**SM 43:2**

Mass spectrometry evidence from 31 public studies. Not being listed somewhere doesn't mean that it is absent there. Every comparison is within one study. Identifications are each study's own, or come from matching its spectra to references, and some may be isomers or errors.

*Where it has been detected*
- blood plasma (Homo sapiens) — 10 studies
- blood serum (Homo sapiens) — 4 studies
- sciatic nerve (Mus musculus) — 3 studies
- Huh-7 Lok cells (Homo sapiens) — 2 studies
- kidney (Mus musculus) — 2 studies
- blood plasma (Mus musculus) — 2 studies
- blood plasma (Canis lupus familiaris) — 1 study
- Huh7 cells (Homo sapiens) — 1 study
- pancreatic cyst fluid (Homo sapiens) — 1 study
- skeletal muscle (Homo sapiens) — 1 study
- muscle (Homo sapiens) — 1 study
- umbilical cord blood plasma (Homo sapiens) — 1 study
- cord blood plasma (Homo sapiens) — 1 study
- adipose stem cells (Homo sapiens) — 1 study
- liver (Mus musculus) — 1 study
- dorsal root ganglion (Mus musculus) — 1 study
- macrophages (Mus musculus) — 1 study
- skeletal muscle (Mus musculus) — 1 study
- lung airways (Mus musculus) — 1 study
- blood plasma (Rattus norvegicus) — 1 study
- supraspinatus muscle (Rattus norvegicus) — 1 study
- distal colon (Rattus norvegicus) — 1 study
- colon (Rattus norvegicus) — 1 study
- intestinal neoplasm (Rattus norvegicus) — 1 study

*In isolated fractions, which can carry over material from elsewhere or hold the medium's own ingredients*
- kidney cortex, mitochondria (Rattus norvegicus) — 1 study

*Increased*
- 1 month vs baseline on the Ornish diet [plasma of obese postmenopausal breast cancer survivors on the Ornish diet weight-loss program]: 1.6x (n=10)

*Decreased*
- db/db diabetic vs db/m control [retina of mice]: 2.8x (n=10)